I79_019552 (Zinc finger protein ZPR1), Cricetulus griseus

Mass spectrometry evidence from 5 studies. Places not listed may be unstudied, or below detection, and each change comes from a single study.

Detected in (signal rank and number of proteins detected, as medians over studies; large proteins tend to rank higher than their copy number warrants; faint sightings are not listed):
- CHO-K1 cells; rank 790 of 4400 (3 studies, 730 to 810)
- V79 cells; rank 1500 of 2200 (1 study)
- CHO-K1GS cells; rank 2900 of 4700 (1 study)

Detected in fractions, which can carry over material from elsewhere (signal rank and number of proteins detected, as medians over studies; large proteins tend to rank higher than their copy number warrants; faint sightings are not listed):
- CHO cells, subcellular fractions pooled; rank 1300 of 4600 (1 study)